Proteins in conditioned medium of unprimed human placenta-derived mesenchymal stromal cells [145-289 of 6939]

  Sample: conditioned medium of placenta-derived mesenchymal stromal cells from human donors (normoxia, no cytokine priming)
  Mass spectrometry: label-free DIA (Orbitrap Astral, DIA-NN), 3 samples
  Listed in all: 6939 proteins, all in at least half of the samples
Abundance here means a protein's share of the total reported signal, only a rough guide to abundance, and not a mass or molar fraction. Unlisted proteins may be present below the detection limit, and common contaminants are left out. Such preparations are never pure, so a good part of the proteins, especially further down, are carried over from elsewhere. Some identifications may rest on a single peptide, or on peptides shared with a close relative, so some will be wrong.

145. RPLP1 (Large ribosomal subunit protein P1) [0.11%]
146. APP (Amyloid-beta precursor protein) [0.11%, usual location: cell membrane and membrane]
147. LMNA (Prelamin-A/C) [0.11%, usual location: nucleus and nucleoplasm]
148. PLOD1 (Procollagen-lysine,2-oxoglutarate 5-dioxygenase 1) [0.11%, usual location: rough endoplasmic reticulum membrane]
149. WDR1 (WD repeat-containing protein 1) [0.1%, usual location: cytoplasm and cytoskeleton]
150. PLAU (Urokinase-type plasminogen activator) [0.1%, usual location: secreted]
151. CPA4 (Carboxypeptidase A4) [0.1%, usual location: secreted]
152. AP2A1 (AP-2 complex subunit alpha-1) [0.1%, usual location: cell membrane and membrane]
153. TKT (Transketolase) [0.1%]
154. CXCL5 (C-X-C motif chemokine 5) [0.098%, usual location: secreted]
155. COPG1 (Coatomer subunit gamma-1) [0.098%, usual location: cytoplasm and Golgi]
156. LTBP1 (Latent-transforming growth factor beta-binding protein 1) [0.098%, usual location: secreted and extracellular space]
157. GDI2 (Rab GDP dissociation inhibitor beta) [0.098%, usual location: cytoplasm and membrane]
158. CLTC (Clathrin heavy chain 1) [0.098%, usual location: cytoplasmic vesicle membrane and membrane]
159. GPI (Glucose-6-phosphate isomerase) [0.097%, usual location: cytoplasm and secreted]
160. PAPPA (Pappalysin-1) [0.096%, usual location: secreted]
161. ACTN1 (Alpha-actinin-1) [0.095%, usual location: cytoplasm and cytoskeleton]
162. VCP (Transitional endoplasmic reticulum ATPase) [0.095%, usual location: cytoplasm and cytosol]
163. SERPINH1 (Serpin H1) [0.094%, usual location: endoplasmic reticulum]
164. DKK3 (Dickkopf-related protein 3) [0.094%, usual location: secreted]
165. HARS1 (Histidine--tRNA ligase, cytoplasmic) [0.094%, usual location: cytoplasm]
166. HSPB1 (Heat shock protein beta-1) [0.092%, usual location: cytoplasm and nucleus]
167. SH3BGRL3 (SH3 domain-binding glutamic acid-rich-like protein 3) [0.092%, usual location: cytoplasm and cytosol]
168. OLFML3 (Olfactomedin-like protein 3) [0.092%, usual location: secreted]
169. FSCN1 (Fascin) [0.091%, usual location: cytoplasm and cytosol]
170. CLEC11A (C-type lectin domain family 11 member A) [0.089%, usual location: cytoplasm and secreted]
171. DDAH1 (N(G),N(G)-dimethylarginine dimethylaminohydrolase 1) [0.088%]
172. GSTO1 (Glutathione S-transferase omega-1) [0.087%, usual location: cytoplasm and cytosol]
173. AHNAK (Neuroblast differentiation-associated protein AHNAK) [0.087%, usual location: nucleus]
174. EIF4A1 (Eukaryotic initiation factor 4A-I) [0.086%, usual location: cytoplasm and perinuclear region]
175. DSTN (Destrin) [0.085%]
176. COTL1 (Coactosin-like protein) [0.085%, usual location: cytoplasm and cytoskeleton]
177. GSTP1 (Glutathione S-transferase P) [0.085%, usual location: cytoplasm and mitochondrion]
178. B4GALT1 (Beta-1,4-galactosyltransferase 1) [0.084%, usual location: Golgi and cell membrane]
179. LOX (Protein-lysine 6-oxidase) [0.083%, usual location: secreted and extracellular space]
180. LDHAL6B (L-lactate dehydrogenase A-like 6B) [0.083%]
181. RPL12 (Large ribosomal subunit protein uL11) [0.083%, usual location: cytoplasm]
182. CAP1 (Adenylyl cyclase-associated protein 1) [0.082%, usual location: cell membrane]
183. LTBP2 (Latent-transforming growth factor beta-binding protein 2) [0.081%, usual location: secreted and extracellular space]
184. TXNRD1 (Thioredoxin reductase 1, cytoplasmic) [0.08%, usual location: cytoplasm and nucleus]
185. H1-4 (Histone H1.4) [0.08%, usual location: nucleus and chromosome]
186. TFPI2 (Tissue factor pathway inhibitor 2) [0.08%, usual location: secreted]
187. ARPC3 (Actin-related protein 2/3 complex subunit 3) [0.08%, usual location: cytoplasm and cytoskeleton]
188. TLN1 (Talin-1) [0.079%, usual location: cell projection and ruffle membrane]
189. HSPE1 (10 kDa heat shock protein, mitochondrial) [0.079%, usual location: mitochondrion]
190. THBS2 (Thrombospondin-2) [0.079%]
191. VCL (Vinculin) [0.079%, usual location: cell membrane and cell junction]
192. TPM3 (Tropomyosin alpha-3 chain) [0.079%, usual location: cytoplasm and cytoskeleton]
193. LAMC1 (Laminin subunit gamma-1) [0.078%, usual location: secreted and extracellular space]
194. RPL10A (Large ribosomal subunit protein uL1) [0.078%, usual location: cytoplasm]
195. ANXA6 (Annexin A6) [0.078%, usual location: cytoplasm and melanosome]
196. CLSTN1 (Calsyntenin-1) [0.077%, usual location: postsynaptic cell membrane and endoplasmic reticulum]
197. DYNC1H1 (Cytoplasmic dynein 1 heavy chain 1) [0.076%, usual location: cytoplasm and cytoskeleton]
198. MFGE8 (Lactadherin) [0.076%, usual location: membrane and secreted]
199. RPSA (Small ribosomal subunit protein uS2) [0.075%, usual location: cell membrane and cytoplasm]
200. H3C1/H3C15 (Histone H3.1) [0.075%, usual location: nucleus and chromosome]
201. THY1 (Thy-1 membrane glycoprotein) [0.074%, usual location: cell membrane]
202. NUCB1 (Nucleobindin-1) [0.074%, usual location: Golgi and cytoplasm]
203. CALU (Calumenin) [0.073%, usual location: endoplasmic reticulum and Golgi]
204. CHI3L1 (Chitinase-3-like protein 1) [0.073%, usual location: secreted and extracellular space]
205. TPT1 (Translationally-controlled tumor protein) [0.073%, usual location: cytoplasm]
206. MXRA5 (Matrix-remodeling-associated protein 5) [0.073%, usual location: secreted]
207. MT2A (Metallothionein-2) [0.073%]
208. ECM1 (Extracellular matrix protein 1) [0.073%, usual location: secreted and extracellular space]
209. ACTR3 (Actin-related protein 3) [0.072%, usual location: cytoplasm and cytoskeleton]
210. HTRA1 (Serine protease HTRA1) [0.072%, usual location: cell membrane and secreted]
211. HNRNPC (Heterogeneous nuclear ribonucleoproteins C1/C2) [0.072%, usual location: nucleus]
212. PLS3 (Plastin-3) [0.071%, usual location: cytoplasm]
213. RPS16 (Small ribosomal subunit protein uS9) [0.07%, usual location: cytoplasm and nucleus]
214. ATP5F1B (ATP synthase F(1) complex subunit beta, mitochondrial) [0.07%, usual location: mitochondrion]
215. SCG2 (Secretogranin-2) [0.07%, usual location: secreted]
216. PSAP (Prosaposin) [0.069%, usual location: lysosome and secreted]
217. EEF1B2 (Elongation factor 1-beta) [0.069%]
218. LAMB1 (Laminin subunit beta-1) [0.069%, usual location: secreted and extracellular space]
219. IGFBP4 (Insulin-like growth factor-binding protein 4) [0.069%, usual location: secreted]
220. GSN (Gelsolin) [0.068%, usual location: cytoplasm and cytoskeleton]
221. TUBB4A (Tubulin beta-4A chain) [0.067%, usual location: cytoplasm and cytoskeleton]
222. KRT19 (Keratin, type I cytoskeletal 19) [0.067%]
223. MAT2A (S-adenosylmethionine synthase isoform type-2) [0.067%]
224. FLNB (Filamin-B) [0.066%, usual location: cytoplasm and cell cortex]
225. HNRNPK (Heterogeneous nuclear ribonucleoprotein K) [0.066%, usual location: cytoplasm and nucleus]
226. PDIA6 (Protein disulfide-isomerase A6) [0.065%, usual location: endoplasmic reticulum and cell membrane]
227. PSMA1 (Proteasome subunit alpha type-1) [0.065%, usual location: cytoplasm and nucleus]
228. SLC22A4 (Solute carrier family 22 member 4) [0.065%, usual location: apical cell membrane and basal cell membrane]
229. CLIC1 (Chloride intracellular channel protein 1) [0.065%, usual location: nucleus and cytoplasm]
230. CD59 (CD59 glycoprotein) [0.064%, usual location: cell membrane and secreted]
231. CCN2 (CCN family member 2) [0.064%, usual location: secreted and extracellular space]
232. RPLP0 (Large ribosomal subunit protein uL10) [0.064%, usual location: nucleus and cytoplasm]
233. PLEC (Plectin) [0.063%, usual location: cytoplasm and cytoskeleton]
234. PSMA6 (Proteasome subunit alpha type-6) [0.063%, usual location: cytoplasm and nucleus]
235. HNRNPA1 (Heterogeneous nuclear ribonucleoprotein A1) [0.063%, usual location: nucleus and cytoplasm]
236. YWHAG (14-3-3 protein gamma) [0.06%, usual location: cytoplasm and cytosol]
237. ECI2 (Enoyl-CoA delta isomerase 2) [0.06%, usual location: mitochondrion and peroxisome]
238. UBE2N (Ubiquitin-conjugating enzyme E2 N) [0.06%, usual location: nucleus and cytoplasm]
239. MCM4 (DNA replication licensing factor MCM4) [0.06%, usual location: nucleus and chromosome]
240. CD248 (Endosialin) [0.06%, usual location: membrane]
241. RAB10 (Ras-related protein Rab-10) [0.06%, usual location: cytoplasmic vesicle membrane and Golgi]
242. PCBP1 (Poly(rC)-binding protein 1) [0.06%, usual location: nucleus and cytoplasm]
243. HNRNPA2B1 (Heterogeneous nuclear ribonucleoproteins A2/B1) [0.059%, usual location: nucleus and nucleoplasm]
244. MFAP4 (Microfibril-associated glycoprotein 4) [0.059%, usual location: secreted and extracellular space]
245. HAPLN1 (Hyaluronan and proteoglycan link protein 1) [0.058%, usual location: secreted and extracellular space]
246. RACK1 (Small ribosomal subunit protein RACK1) [0.058%, usual location: cell membrane and cytoplasm]
247. EEF1D (Elongation factor 1-delta) [0.058%, usual location: nucleus]
248. ACTR2 (Actin-related protein 2) [0.058%, usual location: cytoplasm and cytoskeleton]
249. MAP1A (Microtubule-associated protein 1A) [0.058%, usual location: cytoplasm and cytoskeleton]
250. CSTB (Cystatin-B) [0.058%, usual location: cytoplasm and nucleus]
251. G6PD (Glucose-6-phosphate 1-dehydrogenase) [0.057%, usual location: cytoplasm and cytosol]
252. TUBB4B (Tubulin beta-4B chain) [0.057%, usual location: cytoplasm and cytoskeleton]
253. ARPC4 (Actin-related protein 2/3 complex subunit 4) [0.057%, usual location: cytoplasm and cytoskeleton]
254. ITGA2 (Integrin alpha-2) [0.057%, usual location: membrane]
255. AGRN (Agrin) [0.057%, usual location: secreted and extracellular space]
256. INHBA (Inhibin beta A chain) [0.057%, usual location: secreted]
257. COPB1 (Coatomer subunit beta) [0.056%, usual location: cytoplasm and Golgi]
258. ARPC2 (Actin-related protein 2/3 complex subunit 2) [0.056%, usual location: cytoplasm and cytoskeleton]
259. S100A4 (Protein S100-A4) [0.056%, usual location: secreted and nucleus]
260. RAN (GTP-binding nuclear protein Ran) [0.056%, usual location: nucleus and cytoplasm]
261. AKR1B1 (Aldo-keto reductase family 1 member B1) [0.056%, usual location: cytoplasm]
262. IGFBP6 (Insulin-like growth factor-binding protein 6) [0.056%, usual location: secreted]
263. TALDO1 (Transaldolase) [0.056%, usual location: nucleus and cytoplasm]
264. FBLN2 (Fibulin-2) [0.056%, usual location: secreted and extracellular space]
265. H1-5 (Histone H1.5) [0.055%, usual location: nucleus and chromosome]
266. EMILIN1 (EMILIN-1) [0.054%, usual location: secreted and extracellular space]
267. NCL (Nucleolin) [0.054%, usual location: nucleus and nucleolus]
268. CAPZA1 (F-actin-capping protein subunit alpha-1) [0.053%, usual location: cytoplasm and cytoskeleton]
269. ANPEP (Aminopeptidase N) [0.053%, usual location: cell membrane]
270. RPL18 (Large ribosomal subunit protein eL18) [0.053%, usual location: cytoplasm and cytosol]
271. TXNDC5 (Thioredoxin domain-containing protein 5) [0.053%, usual location: endoplasmic reticulum]
272. COL4A1 (Collagen alpha-1(IV) chain) [0.052%, usual location: secreted and extracellular space]
273. PROCR (Endothelial protein C receptor) [0.051%, usual location: membrane]
274. TPM1 (Tropomyosin alpha-1 chain) [0.051%, usual location: cytoplasm and cytoskeleton]
275. VASN (Vasorin) [0.051%, usual location: membrane and secreted]
276. H1-1 (Histone H1.1) [0.051%, usual location: nucleus and chromosome]
277. CCDC80 (Coiled-coil domain-containing protein 80) [0.05%, usual location: secreted and extracellular space]
278. HSPD1 (60 kDa heat shock protein, mitochondrial) [0.05%, usual location: mitochondrion]
279. MYL9 (Myosin regulatory light polypeptide 9) [0.05%, usual location: cytoplasm and cytoskeleton]
280. ADAM9 (Disintegrin and metalloproteinase domain-containing protein 9) [0.05%, usual location: cell membrane and secreted]
281. NID1 (Nidogen-1) [0.05%, usual location: secreted and extracellular space]
282. PGD (6-phosphogluconate dehydrogenase, decarboxylating) [0.049%, usual location: cytoplasm]
283. ANGPT1 (Angiopoietin-1) [0.049%, usual location: secreted]
284. RPS12 (Small ribosomal subunit protein eS12) [0.049%, usual location: cytoplasm and nucleus]
285. COL5A2 (Collagen alpha-2(V) chain) [0.049%, usual location: secreted and extracellular space]
286. PCBP2 (Poly(rC)-binding protein 2) [0.048%, usual location: nucleus and cytoplasm]
287. ABCB6 (ATP-binding cassette sub-family B member 6) [0.048%, usual location: cell membrane and mitochondrion]
288. TBCA (Tubulin-specific chaperone A) [0.048%, usual location: cytoplasm and cytoskeleton]
289. PARK7 (Parkinson disease protein 7) [0.048%, usual location: cell membrane and cytoplasm]